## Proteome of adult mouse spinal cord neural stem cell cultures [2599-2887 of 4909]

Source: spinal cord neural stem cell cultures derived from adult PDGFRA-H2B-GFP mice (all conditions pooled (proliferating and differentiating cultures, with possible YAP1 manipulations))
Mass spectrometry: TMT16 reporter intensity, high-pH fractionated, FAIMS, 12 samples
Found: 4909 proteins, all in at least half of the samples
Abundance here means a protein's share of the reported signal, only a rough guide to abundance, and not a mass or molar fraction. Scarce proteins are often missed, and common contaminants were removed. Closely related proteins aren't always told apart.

Prkrip1 [Q9CWV6]: 55 ppm; Ppp1r2 [Q9DCL8]: 55 ppm; Spryd7 [Q3TFQ1]: 55 ppm; Bles03 [Q8VD62]: 55 ppm; Hat1 [Q8BY71]: 55 ppm; Kbtbd11 [Q8BNW9]: 55 ppm; Jak1 [P52332]: 55 ppm; Pop4 [Q9CR08]: 54 ppm; Coa7 [Q921H9]: 54 ppm; Ubxn7 [Q6P5G6]: 54 ppm; Zyg11b [Q3UFS0]: 54 ppm.
Slc6a9 [P28571]: 54 ppm; Vps33a [Q9D2N9]: 54 ppm; Acy1 [Q99JW2]: 54 ppm; Ephx2 [P34914]: 54 ppm; Prex1 [Q69ZK0]: 54 ppm; Exoc2 [Q9D4H1]: 54 ppm; Exd2 [Q8VEG4]: 54 ppm; Sparc [P07214]: 54 ppm; Rbsn [Q80Y56]: 54 ppm; Ppp4r3b [Q922R5]: 54 ppm; Casp3 [P70677]: 54 ppm.
Thoc6 [Q5U4D9]: 54 ppm; Prune1 [Q8BIW1]: 54 ppm; Virma [A2AIV2]: 53 ppm; Uqcr10 [Q8R1I1]: 53 ppm; Gnpda1 [O88958]: 53 ppm; Mapk14 [P47811]: 53 ppm; Ncapd2 [Q8K2Z4]: 53 ppm; Iba57 [Q8CAK1]: 53 ppm; Tubb3 [Q9ERD7]: 53 ppm; Gpm6b [P35803]: 53 ppm; Cops3 [O88543]: 53 ppm.
Sdf4 [Q61112]: 53 ppm; Rfc3 [Q8R323]: 53 ppm; Med25 [Q8VCB2]: 53 ppm; Hax1 [O35387]: 53 ppm; Slc6a1 [P31648]: 53 ppm; Ppp1r1a [Q9ERT9]: 53 ppm; Rbm7 [Q9CQT2]: 53 ppm; Mrps2 [Q924T2]: 53 ppm; Mrpl57 [Q9CQF8]: 53 ppm; Mfap1b/Mfap1a [C0HKD9]: 53 ppm; Mprip [P97434]: 53 ppm.
Nemf [Q8CCP0]: 53 ppm; Usp3 [Q91W36]: 53 ppm; Kat6a [Q8BZ21]: 53 ppm; Mpi [Q924M7]: 53 ppm; Surf4 [Q64310]: 53 ppm; Brix1 [Q9DCA5]: 53 ppm; Ece1 [Q4PZA2]: 53 ppm; Vezf1 [Q5SXC4]: 53 ppm; Xrcc5 [P27641]: 53 ppm; Ncapg [E9PWG6]: 53 ppm; Zfp37 [P17141]: 53 ppm.
Pphln1 [Q8K2H1]: 52 ppm; Snx8 [Q8CFD4]: 52 ppm; Znf219 [Q6IQX8]: 52 ppm; Tfip11 [Q9ERA6]: 52 ppm; Mipep [A6H611]: 52 ppm; Fam3c [Q91VU0]: 52 ppm; Galnt10 [Q6P9S7]: 52 ppm; Mia2 [Q91ZV0]: 52 ppm; Lsamp [Q8BLK3]: 52 ppm; Usp19 [Q3UJD6]: 52 ppm; Dynll1 [P63168]: 52 ppm.
Nrbp1 [Q99J45]: 52 ppm; Atm [Q62388]: 52 ppm; Gmds [Q8K0C9]: 52 ppm; Lin7c [O88952]: 52 ppm; Metap1 [Q8BP48]: 52 ppm; Plcb3 [P51432]: 52 ppm; Q91WE4 (UPF0729 protein C18orf32 homolog): 51 ppm; Lrrfip1 [Q3UZ39]: 51 ppm; Slc30a9 [Q5IRJ6]: 51 ppm; Mvk [Q9R008]: 51 ppm; Zmiz1 [Q6P1E1]: 51 ppm.
Dhcr7 [O88455]: 51 ppm; Hexim1 [Q8R409]: 51 ppm; Acsl6 [Q91WC3]: 51 ppm; Add3 [Q9QYB5]: 51 ppm; Grsf1 [Q8C5Q4]: 51 ppm; Dhx38 [Q80X98]: 51 ppm; Camsap2 [Q8C1B1]: 51 ppm; Asl [Q91YI0]: 51 ppm; Mavs [Q8VCF0]: 51 ppm; Hsdl1 [Q8BTX9]: 51 ppm; Tars3 [Q8BLY2]: 51 ppm.
Akt1 [P31750]: 51 ppm; Syn1 [O88935]: 51 ppm; Ahcyl2 [Q68FL4]: 51 ppm; Lpcat3 [Q91V01]: 51 ppm; Naa30 [Q8CES0]: 51 ppm; Cst3 [P21460]: 51 ppm; Scai [Q8C8N2]: 51 ppm; Ccdc50 [Q810U5]: 51 ppm; Mbnl2/Mbnl1 [Q8C181]: 51 ppm; Gpx4 [O70325]: 51 ppm; Znf330 [Q922H9]: 51 ppm.
Golim4 [Q8BXA1]: 51 ppm; Tcaf1 [Q8BNE1]: 51 ppm; Qrich1 [Q3UA37]: 51 ppm; Rfx1 [P48377]: 51 ppm; Mat2b [Q99LB6]: 51 ppm; Pgam5 [Q8BX10]: 50 ppm; Zfpl1 [Q9DB43]: 50 ppm; Psmd9 [Q9CR00]: 50 ppm; Trim2 [Q9ESN6]: 50 ppm; Tsfm [Q9CZR8]: 50 ppm; Tyw3 [Q8BSA9]: 50 ppm.
Pitpnb [P53811]: 50 ppm; Spon1 [Q8VCC9]: 50 ppm; Mapk3 [Q63844]: 50 ppm; Fut11 [Q8BHC9]: 50 ppm; Ublcp1 [Q8BGR9]: 50 ppm; Ptgr2 [Q8VDQ1]: 50 ppm; Bax [Q07813]: 50 ppm; Bcap29 [Q61334]: 50 ppm; Vav3 [Q9R0C8]: 50 ppm; Psme4 [Q5SSW2]: 50 ppm; Gosr2 [O35166]: 50 ppm.
Rbm3 [O89086]: 50 ppm; Anxa7 [Q07076]: 50 ppm; Srrm1 [Q52KI8]: 50 ppm; Rnf20 [Q5DTM8]: 50 ppm; Ebna1bp2 [Q9D903]: 50 ppm; Csnk1g3/Csnk1g1 [Q8C4X2]: 50 ppm; Rars2 [Q3U186]: 50 ppm; Ppp2r5e [Q61151]: 50 ppm; Uqcc2 [Q9CQY6]: 50 ppm; Oxsr1 [Q6P9R2]: 50 ppm; Clpb [Q60649]: 50 ppm.
Ppil3 [Q9D6L8]: 50 ppm; Asap2 [Q7SIG6]: 50 ppm; Cntn1 [P12960]: 50 ppm; Stx5 [Q8K1E0]: 50 ppm; Rhot1 [Q8BG51]: 50 ppm; Pip4p2 [Q9CZX7]: 50 ppm; Ppp1r10 [Q80W00]: 50 ppm; Cactin [Q9CS00]: 50 ppm; Scaf4 [Q7TSH6]: 50 ppm; Astn1 [Q61137]: 50 ppm; Slk [O54988]: 49 ppm.
Mrps9 [Q9D7N3]: 49 ppm; Cebpz [P53569]: 49 ppm; Arih2 [Q9Z1K6]: 49 ppm; Eef1akmt1 [Q9CY45]: 49 ppm; Ddx56 [Q9D0R4]: 49 ppm; Vps52 [Q8C754]: 49 ppm; Spryd4 [Q91WK1]: 49 ppm; Ergic3 [Q9CQE7]: 49 ppm; Stk4 [Q9JI11]: 49 ppm; Gid8 [Q9D7M1]: 49 ppm; Med1 [Q925J9]: 49 ppm.
Vps36 [Q91XD6]: 49 ppm; Clns1a [Q61189]: 49 ppm; Pald1 [P70261]: 49 ppm; Ptpn12 [P35831]: 49 ppm; Edc3 [Q8K2D3]: 49 ppm; Iap [P03975]: 49 ppm; Hint2 [Q9D0S9]: 49 ppm; Tmem106b [Q80X71]: 49 ppm; Cmtr1 [Q9DBC3]: 49 ppm; Plin2 [P43883]: 49 ppm; Gmpr2 [Q99L27]: 49 ppm.
Xab2 [Q9DCD2]: 49 ppm; Pxk [Q8BX57]: 49 ppm; Prkca [P20444]: 49 ppm; Nup50 [Q9JIH2]: 48 ppm; Arf6 [P62331]: 48 ppm; Slc12a9 [Q99MR3]: 48 ppm; Ca2 [P00920]: 48 ppm; Cdc40 [Q9DC48]: 48 ppm; Acad11 [Q80XL6]: 48 ppm; Cd200 [O54901]: 48 ppm; Setd7 [Q8VHL1]: 48 ppm.
Mt2 [P02798]: 48 ppm; Derl1 [Q99J56]: 48 ppm; Smpd1 [Q04519]: 48 ppm; Abhd4 [Q8VD66]: 48 ppm; Focad [A2AKG8]: 48 ppm; Trmt5 [Q9D0C4]: 48 ppm; Rwdd4 [Q9CPR1]: 48 ppm; Steep1 [Q8VDP2]: 48 ppm; Mt1 [P02802]: 48 ppm; Ckap2 [Q3V1H1]: 48 ppm; Dmd [P11531]: 48 ppm.
Sec23b [Q9D662]: 48 ppm; Sdf2l1 [Q9ESP1]: 47 ppm; Enoph1 [Q8BGB7]: 47 ppm; Gpx7 [Q99LJ6]: 47 ppm; Cbs [Q91WT9]: 47 ppm; Pnp [P23492]: 47 ppm; Aamdc [Q8R0P4]: 47 ppm; Dhodh [O35435]: 47 ppm; Mboat2 [Q8R3I2]: 47 ppm; Urod [P70697]: 47 ppm; Tns3 [Q5SSZ5]: 47 ppm.
Faim [Q9WUD8]: 47 ppm; Git2 [Q9JLQ2]: 47 ppm; Q9CYI0 (Protein Njmu-R1): 47 ppm; Ttc1 [Q91Z38]: 47 ppm; Emc7 [Q9EP72]: 47 ppm; Olig2 [Q9EQW6]: 47 ppm; Gde1 [Q9JL56]: 47 ppm; Pwp2 [Q8BU03]: 47 ppm; Ptpn2 [Q06180]: 47 ppm; Mrpl41 [Q9CQN7]: 47 ppm; Adpgk [Q8VDL4]: 47 ppm.
Actr10 [Q9QZB7]: 47 ppm; Tsc22d2 [E9Q7M2]: 46 ppm; Commd8 [Q9CZG3]: 46 ppm; Setdb1 [O88974]: 46 ppm; Vps41 [Q5KU39]: 46 ppm; Fbll1 [Q80WS3]: 46 ppm; Ndufb11 [O09111]: 46 ppm; Lmf2 [Q8C3X8]: 46 ppm; Grm3 [Q9QYS2]: 46 ppm; Prkag2 [Q91WG5]: 46 ppm; Bloc1s1 [O55102]: 46 ppm.
Glmp [Q9JHJ3]: 46 ppm; Wbp4 [Q61048]: 46 ppm; Ddx54 [Q8K4L0]: 46 ppm; P2rx7 [Q9Z1M0]: 46 ppm; Vac14 [Q80WQ2]: 46 ppm; Bcs1l [Q9CZP5]: 46 ppm; Aspscr1 [Q8VBT9]: 46 ppm; Mad2l1 [Q9Z1B5]: 46 ppm; Htt [P42859]: 46 ppm; Slc44a2 [Q8BY89]: 46 ppm; Snta1 [Q61234]: 46 ppm.
Dcaf13 [Q6PAC3]: 46 ppm; Napg [Q9CWZ7]: 46 ppm; Plekha2 [Q9ERS5]: 46 ppm; Ampd2 [Q9DBT5]: 46 ppm; Ndufa11 [Q9D8B4]: 46 ppm; Med12 [A2AGH6]: 46 ppm; Chp1 [P61022]: 46 ppm; Dars2 [Q8BIP0]: 46 ppm; Gtf3c2 [Q8BL74]: 46 ppm; Tmlhe [Q91ZE0]: 46 ppm; Txnrd2 [Q9JLT4]: 46 ppm.
Prps1 [Q9D7G0]: 46 ppm; Gadd45gip1 [Q9CR59]: 46 ppm; Gpx8 [Q9D7B7]: 46 ppm; Vat1 [Q62465]: 45 ppm; Ints6 [Q6PCM2]: 45 ppm; Mtss2 [Q6P9S0]: 45 ppm; Nek9 [Q8K1R7]: 45 ppm; Mms19 [Q9D071]: 45 ppm; Uchl3/Uchl4 [Q9JKB1]: 45 ppm; Snrnp35 [Q9D384]: 45 ppm; Cwc27 [Q3TKY6]: 45 ppm.
Rfc1 [P35601]: 45 ppm; Jmy [Q9QXM1]: 45 ppm; Klhl5 [Q6PFE1]: 45 ppm; Nr2c2 [P49117]: 45 ppm; Gltp [Q9JL62]: 45 ppm; Cttnbp2 [B9EJA2]: 45 ppm; Plcd1 [Q8R3B1]: 45 ppm; Kctd12 [Q6WVG3]: 45 ppm; Dusp3 [Q9D7X3]: 45 ppm; Exosc7 [Q9D0M0]: 45 ppm; Cdh2 [P15116]: 45 ppm.
Gipc1 [Q9Z0G0]: 45 ppm; Adhfe1 [Q8R0N6]: 45 ppm; Tm7sf2 [Q71KT5]: 44 ppm; Phf10 [Q9D8M7]: 44 ppm; Iqsec1 [Q8R0S2]: 44 ppm; Tspan3 [Q9QY33]: 44 ppm; Ssu72 [Q9CY97]: 44 ppm; Tamm41 [Q3TUH1]: 44 ppm; Alg9 [Q8VDI9]: 44 ppm; Plbd2 [Q3TCN2]: 44 ppm; Znf746 [Q3U133]: 44 ppm.
Trappc4 [Q9ES56]: 44 ppm; Tsr2 [Q8C8T8]: 44 ppm; Mettl9 [Q9EPL4]: 44 ppm; Scrib [Q80U72]: 44 ppm; Tbck [Q8BM85]: 44 ppm; Camlg [P49070]: 44 ppm; Abhd10 [Q6PE15]: 44 ppm; Pgghg [Q8BP56]: 44 ppm; Hectd4 [E9Q2E4]: 44 ppm; Ythdc2 [B2RR83]: 44 ppm; Cbl [P22682]: 44 ppm.
Tnks1bp1 [P58871]: 44 ppm; Hint3 [Q9CPS6]: 44 ppm; Pelo [Q80X73]: 44 ppm.